Cold-shock DNA-binding domain containing protein, putative (Tb927.7.3810), Trypanosoma brucei [Tb927.7.3810:mRNA-p1]

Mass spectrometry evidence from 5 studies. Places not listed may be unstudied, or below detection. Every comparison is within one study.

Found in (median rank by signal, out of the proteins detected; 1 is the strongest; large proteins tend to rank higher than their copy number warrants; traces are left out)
* cultured cells: rank 2000 of 3700 (3 studies, 1300 to 2500)
* bloodstream form: rank 2300 of 3900 (1 study)

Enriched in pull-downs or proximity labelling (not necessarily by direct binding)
* anti-GFP pull-downs from cryomilled Trypanosoma brucei cells | TbVPS23 pull-down vs untagged control pull-down | 10-fold (n=2)